Chlorocebus sabaeus JMJD6 (Jumonji domain containing 6, arginine demethylase and lysine hydroxylase)

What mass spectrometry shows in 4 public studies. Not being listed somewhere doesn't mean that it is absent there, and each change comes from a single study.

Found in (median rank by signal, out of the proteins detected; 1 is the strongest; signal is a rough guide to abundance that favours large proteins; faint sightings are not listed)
• COS-7 cells; no. 2700 of 7900 (1 study)
• Vero E6 cells; no. 2700 of 4000 (1 study)
• Vero E6 cells (Chlorocebus sabaeus with Severe acute respiratory syndrome coronavirus 2); no. 3400 of 5300 (2 studies, 2800 to 4100)